== ilvD (Dihydroxy-acid dehydratase), Bacteroides thetaiotaomicron ==

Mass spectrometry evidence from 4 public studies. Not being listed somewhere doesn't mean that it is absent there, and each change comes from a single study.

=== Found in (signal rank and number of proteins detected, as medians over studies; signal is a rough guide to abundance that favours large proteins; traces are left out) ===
• cultured cells  rank 540 of 1900 (4 studies, 230 to 1100)
• cultured cells (Bacteroides thetaiotaomicron with Agathobacter rectalis)  rank 600 of 2000 (1 study)

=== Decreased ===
• Bacteroides thetaiotaomicron VPI-5482 cultures in minimal medium; egg-white protein vs glucose as sole carbon source: 1.7-fold (n=3)
• Bacteroides thetaiotaomicron VPI-5482 cultures in minimal medium; mucin vs glucose as sole carbon source: 2-fold (n=3)
• Bacteroides thetaiotaomicron VPI-5482 cultures in minimal medium; soy protein vs glucose as sole carbon source: 1.8-fold (n=3)
• whole cells of Bacteroides thetaiotaomicron VPI-5482; rokA (glucokinase) deletion vs wild type: 1.7-fold (n=5)
• whole cells of Bacteroides thetaiotaomicron VPI-5482; rokA deletion in ppGpp0 background vs ppGpp0 alone: 1.9-fold (n=6)